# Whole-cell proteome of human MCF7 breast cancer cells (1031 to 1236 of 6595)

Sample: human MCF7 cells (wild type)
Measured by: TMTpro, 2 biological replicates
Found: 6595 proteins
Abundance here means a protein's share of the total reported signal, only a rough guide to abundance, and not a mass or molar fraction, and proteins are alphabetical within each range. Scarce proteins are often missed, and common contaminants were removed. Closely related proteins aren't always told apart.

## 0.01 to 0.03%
Protein AATF (AATF) [Q9NY61]; 3-ketoacyl-CoA thiolase, mitochondrial (ACAA2) [P42765]; Cytoplasmic aconitate hydratase (ACO1) [P21399]; Glycogen debranching enzyme (AGL) [P35573]; Protein ELYS (AHCTF1) [Q8WYP5]; AH receptor-interacting protein (AIP) [O00170]; Aldo-keto reductase family 1 member A1 (AKR1A1) [P14550]; Aflatoxin B1 aldehyde reductase member 2 (AKR7A2) [O43488]; Mitochondrial 10-formyltetrahydrofolate dehydrogenase (ALDH1L2) [Q3SY69]; AP-2 complex subunit alpha-2 (AP2A2) [O94973].
Adenine phosphoribosyltransferase (APRT) [P07741]; RNA helicase aquarius (AQR) [O60306]; Brefeldin A-inhibited guanine nucleotide-exchange protein 2 (ARFGEF2) [Q9Y6D5]; Brefeldin A-inhibited guanine nucleotide-exchange protein 3 (ARFGEF3) [Q5TH69]; Rho GTPase-activating protein 1 (ARHGAP1) [Q07960]; Rho guanine nucleotide exchange factor 1 (ARHGEF1) [Q92888]; ADP-ribosylation factor-like protein 1 (ARL1) [P40616]; Actin-related protein 2/3 complex subunit 1A (ARPC1A) [Q92747]; Actin-related protein 2/3 complex subunit 3 (ARPC3) [O15145]; V-type proton ATPase subunit d 1 (ATP6V0D1) [P61421].
Pre-mRNA-splicing factor SPF27 (BCAS2) [O75934]; Fanconi anemia group J protein (BRIP1) [Q9BX63]; TATA-binding protein-associated factor 172 (BTAF1) [O14981]; eIF5-mimic protein 1 (BZW2) [Q9Y6E2]; F-actin-capping protein subunit alpha-1 (CAPZA1) [P52907]; Chromobox protein homolog 5 (CBX5) [P45973]; Cyclin-dependent kinase 1 (CDK1) [P06493]; Centromere protein F (CENPF) [P49454]; Clathrin interactor 1 (CLINT1) [Q14677]; ATP-dependent clpX-like chaperone, mitochondrial (CLPX) [O76031].
Coilin (COIL) [P38432]; Coatomer subunit epsilon (COPE) [O14579]; Cytochrome c oxidase subunit 4 isoform 1, mitochondrial (COX4I1) [P13073]; Adapter molecule crk (CRK) [P46108]; Beta/gamma crystallin domain-containing protein 1 (CRYBG1) [Q9Y4K1]; Casein kinase I isoform alpha (CSNK1A1) [P48729]; Beta-catenin-like protein 1 (CTNNBL1) [Q8WYA6]; CTP synthase 1 (CTPS1) [P17812]; Cullin-5 (CUL5) [Q93034]; CWF19-like protein 1 (CWF19L1) [Q69YN2].
NADH-cytochrome b5 reductase 1 (CYB5R1) [Q9UHQ9]; Cytochrome c (CYCS) [P99999]; Acyl-CoA-binding protein (DBI) [P07108]; DNA damage-binding protein 2 (DDB2) [Q92466]; Dehydrogenase/reductase SDR family member 4 (DHRS4) [Q9BTZ2]; Probable ATP-dependent RNA helicase DHX40 (DHX40) [Q8IX18]; H/ACA ribonucleoprotein complex subunit DKC1 (DKC1) [O60832]; Dihydrolipoyl dehydrogenase, mitochondrial (DLD) [P09622]; DnaJ homolog subfamily A member 1 (DNAJA1) [P31689]; DnaJ homolog subfamily C member 1 (DNAJC1) [Q96KC8].
DnaJ homolog subfamily C member 3 (DNAJC3) [Q13217]; DnaJ homolog subfamily C member 9 (DNAJC9) [Q8WXX5]; Dedicator of cytokinesis protein 5 (DOCK5) [Q9H7D0]; Elongation factor-like GTPase 1 (EFL1) [Q7Z2Z2]; EH domain-containing protein 4 (EHD4) [Q9H223]; Eukaryotic translation initiation factor 1A, X-chromosomal (EIF1AX) [P47813]; Eukaryotic translation initiation factor 2 subunit 2 (EIF2S2) [P20042]; Eukaryotic translation initiation factor 3 subunit J (EIF3J) [O75822]; Eukaryotic translation initiation factor 3 subunit M (EIF3M) [Q7L2H7]; Eukaryotic translation initiation factor 4 gamma 3 (EIF4G3) [O43432].
Ribosomal RNA small subunit methyltransferase NEP1 (EMG1) [Q92979]; Transcription and mRNA export factor ENY2 (ENY2) [Q9NPA8]; Endoplasmic reticulum aminopeptidase 1 (ERAP1) [Q9NZ08]; ESF1 homolog (ESF1) [Q9H501]; Exocyst complex component 2 (EXOC2) [Q96KP1]; Protein FAM83B (FAM83B) [Q5T0W9]; Peptidyl-prolyl cis-trans isomerase FKBP11 (FKBP11) [Q9NYL4]; Protein furry homolog-like (FRYL) [O94915]; Polypeptide N-acetylgalactosaminyltransferase 3 (GALNT3) [Q14435]; Lysosomal acid glucosylceramidase (GBA1) [P04062].
PDZ domain-containing protein GIPC1 (GIPC1) [O14908]; Glomulin (GLMN) [Q92990]; Glutaredoxin-3 (GLRX3) [O76003]; Guanine nucleotide-binding protein-like 3 (GNL3) [Q9BVP2]; G-patch domain and KOW motifs-containing protein (GPKOW) [Q92917]; Grainyhead-like protein 2 homolog (GRHL2) [Q6ISB3]; GRIP1-associated protein 1 (GRIPAP1) [Q4V328]; Gelsolin (GSN) [P06396]; Eukaryotic peptide chain release factor GTP-binding subunit ERF3A (GSPT1) [P15170]; Glutathione S-transferase omega-1 (GSTO1) [P78417].
General transcription factor 3C polypeptide 4 (GTF3C4) [Q9UKN8]; Histone H1.4 (H1-4) [P10412]; Hydroxyacyl-coenzyme A dehydrogenase, mitochondrial (HADH) [Q16836]; HEAT repeat-containing protein 5B (HEATR5B) [Q9P2D3]; Non-histone chromosomal protein HMG-14 (HMGN1) [P05114]; Hydroxysteroid dehydrogenase-like protein 2 (HSDL2) [Q6YN16]; Isocitrate dehydrogenase [NAD] subunit beta, mitochondrial (IDH3B) [O43837]; Kinesin-like protein KIF11 (KIF11) [P52732]; L-2-hydroxyglutarate dehydrogenase, mitochondrial (L2HGDH) [Q9H9P8]; Galectin-3 (LGALS3) [P17931].
Vesicular integral-membrane protein VIP36 (LMAN2) [Q12907]; Lysophosphatidylcholine acyltransferase 1 (LPCAT1) [Q8NF37]; Leucine-rich repeat flightless-interacting protein 1 (LRRFIP1) [Q32MZ4]; Cell growth-regulating nucleolar protein (LYAR) [Q9NX58]; Melanoma-associated antigen D2 (MAGED2) [Q9UNF1]; S-adenosylmethionine synthase isoform type-2 (MAT2A) [P31153]; U3 small nucleolar ribonucleoprotein protein MPP10 (MPHOSPH10) [O00566]; Large ribosomal subunit protein mL44 (MRPL44) [Q9H9J2]; Small ribosomal subunit protein mS27 (MRPS27) [Q92552]; Metastasis-associated protein MTA1 (MTA1) [Q13330].
Unconventional myosin-Va (MYO5A) [Q9Y4I1]; NAD kinase 2, mitochondrial (NADK2) [Q4G0N4]; Alpha-soluble NSF attachment protein (NAPA) [P54920]; Condensin complex subunit 2 (NCAPH) [Q15003]; NADH dehydrogenase [ubiquinone] 1 alpha subcomplex subunit 10, mitochondrial (NDUFA10) [O95299]; Cytochrome c oxidase subunit NDUFA4 (NDUFA4) [O00483]; NADH dehydrogenase [ubiquinone] flavoprotein 2, mitochondrial (NDUFV2) [P19404]; Negative elongation factor C/D (NELFCD) [Q8IXH7]; Nuclear factor NF-kappa-B p105 subunit (NFKB1) [P19838]; Protein Niban 2 (NIBAN2) [Q96TA1].
Nucleolar complex protein 2 homolog (NOC2L) [Q9Y3T9]; Nucleolar protein 11 (NOL11) [Q9H8H0]; Cancer-related nucleoside-triphosphatase (NTPCR) [Q9BSD7]; ADP-sugar pyrophosphatase (NUDT5) [Q9UKK9]; Nuclear pore complex protein Nup107 (NUP107) [P57740]; Nucleoporin p54 (NUP54) [Q7Z3B4]; Nuclear valosin-containing protein-like (NVL) [O15381]; 2'-5'-oligoadenylate synthase 3 (OAS3) [Q9Y6K5]; Platelet-activating factor acetylhydrolase IB subunit beta (PAFAH1B1) [P43034]; Protein mono-ADP-ribosyltransferase PARP14 (PARP14) [Q460N5].
Programmed cell death protein 4 (PDCD4) [Q53EL6]; Prefoldin subunit 5 (PFDN5) [Q99471]; Phosphoglycerate mutase 1 (PGAM1) [P18669]; Membrane-associated progesterone receptor component 1 (PGRMC1) [O00264]; Phospholipase A-2-activating protein (PLAA) [Q9Y263]; 1-phosphatidylinositol 4,5-bisphosphate phosphodiesterase gamma-1 (PLCG1) [P19174]; Pogo transposable element with ZNF domain (POGZ) [Q7Z3K3]; DNA polymerase alpha catalytic subunit (POLA1) [P09884]; Peptidyl-prolyl cis-trans isomerase D (PPID) [Q08752]; Peptidyl-prolyl cis-trans isomerase G (PPIG) [Q13427].
Protein phosphatase 3 catalytic subunit alpha (PPP3CA) [Q08209]; Serine/threonine-protein phosphatase 6 catalytic subunit (PPP6C) [O00743]; cAMP-dependent protein kinase type II-alpha regulatory subunit (PRKAR2A) [P13861]; Protein kinase C delta type (PRKCD) [Q05655]; Pre-mRNA-splicing factor 38B (PRPF38B) [Q5VTL8]; U4/U6 small nuclear ribonucleoprotein Prp4 (PRPF4) [O43172]; Exopolyphosphatase PRUNE1 (PRUNE1) [Q86TP1]; PC4 and SFRS1-interacting protein (PSIP1) [O75475]; Proteasome subunit alpha type-2 (PSMA2) [P25787]; Proteasome subunit alpha type-4 (PSMA4) [P25789].
Proteasome subunit beta type-2 (PSMB2) [P49721]; Proteasome subunit beta type-7 (PSMB7) [Q99436]; Small ribosomal subunit protein mS39 (PTCD3) [Q96EY7]; Tyrosine-protein phosphatase non-receptor type 23 (PTPN23) [Q9H3S7]; Pumilio homolog 3 (PUM3) [Q15397]; Pseudouridylate synthase 7 homolog (PUS7) [Q96PZ0]; Rab-like protein 6 (RABL6) [Q3YEC7]; Retinoblastoma-associated protein (RB1) [P06400]; Regulator of chromosome condensation (RCC1) [P18754]; Reticulocalbin-2 (RCN2) [Q14257].
Chaperone Ric-8A (RIC8A) [Q9NPQ8]; Regulator of microtubule dynamics protein 1 (RMDN1) [Q96DB5]; E3 ubiquitin-protein ligase BRE1B (RNF40) [O75150]; Large ribosomal subunit protein eL19 (RPL19) [P84098]; Large ribosomal subunit protein eL22 (RPL22) [P35268]; Large ribosomal subunit protein uL29 (RPL35) [P42766]; Large ribosomal subunit protein eL38 (RPL38) [P63173]; Large ribosomal subunit protein P1 (RPLP1) [P05386]; Small ribosomal subunit protein uS13 (RPS18) [P62269]; Small ribosomal subunit protein eS24 (RPS24) [P62847].
Ribosomal protein S6 kinase beta-1 (RPS6KB1) [P23443]; Ribonucleoside-diphosphate reductase subunit M2 (RRM2) [P31350]; RNA polymerase-associated protein RTF1 homolog (RTF1) [Q92541]; Reticulon-4 (RTN4) [Q9NQC3]; SAP domain-containing ribonucleoprotein (SARNP) [P82979]; Spliceosome associated factor 3, U4/U6 recycling protein (SART3) [Q15020]; Septin-2 (SEPTIN2) [Q15019]; Serpin B6 (SERPINB6) [P35237]; STE20-like serine/threonine-protein kinase (SLK) [Q9H2G2]; SAFB-like transcription modulator (SLTM) [Q9NWH9].
U1 small nuclear ribonucleoprotein 70 kDa (SNRNP70) [P08621]; Small nuclear ribonucleoprotein Sm D2 (SNRPD2) [P62316]; Signal recognition particle 14 kDa protein (SRP14) [P37108]; Signal recognition particle 9 kDa protein (SRP9) [P49458]; Cohesin subunit SA-2 (STAG2) [Q8N3U4]; Signal transducing adapter molecule 1 (STAM) [Q92783]; Signal transducing adapter molecule 2 (STAM2) [O75886]; Serine/threonine-protein kinase 26 (STK26) [Q9P289]; TBC1 domain family member 15 (TBC1D15) [Q8TC07]; Serine/threonine-protein kinase TBK1 (TBK1) [Q9UHD2].
Transducin beta-like protein 3 (TBL3) [Q12788]; Thyroid hormone receptor-associated protein 3 (THRAP3) [Q9Y2W1]; tRNA (guanine(6)-N(2))-methyltransferase THUMP3 (THUMPD3) [Q9BV44]; Mitochondrial import inner membrane translocase subunit TIM44 (TIMM44) [O43615]; Transportin-2 (TNPO2) [O14787]; Transportin-3 (TNPO3) [Q9Y5L0]; Mitochondrial import receptor subunit TOM40 homolog (TOMM40) [O96008]; Targeting protein for Xklp2 (TPX2) [Q9ULW0]; Pachytene checkpoint protein 2 homolog (TRIP13) [Q15645]; Tubulin--tyrosine ligase-like protein 12 (TTLL12) [Q14166].
Thioredoxin domain-containing protein 17 (TXNDC17) [Q9BRA2]; Thioredoxin reductase 1, cytoplasmic (TXNRD1) [Q16881]; U2 snRNP-associated SURP motif-containing protein (U2SURP) [O15042]; SUMO-conjugating enzyme UBC9 (UBE2I) [P63279]; Ubiquitin-conjugating enzyme E2 K (UBE2K) [P61086]; Putative E3 ubiquitin-protein ligase UBR7 (UBR7) [Q8N806]; Cytochrome b-c1 complex subunit 1, mitochondrial (UQCRC1) [P31930]; Ubiquitin carboxyl-terminal hydrolase 32 (USP32) [Q8NFA0]; U3 small nucleolar RNA-associated protein 4 homolog (UTP4) [Q969X6]; pre-mRNA 3' end processing protein WDR33 (WDR33) [Q9C0J8].
WD repeat-containing protein 43 (WDR43) [Q15061]; Xaa-Pro aminopeptidase 1 (XPNPEP1) [Q9NQW7]; YLP motif-containing protein 1 (YLPM1) [P49750]; 14-3-3 protein eta (YWHAH) [Q04917]; Zinc finger CCCH domain-containing protein 15 (ZC3H15) [Q8WU90]; MYND-type zinc finger-containing chromatin reader ZMYND8 (ZMYND8) [Q9ULU4].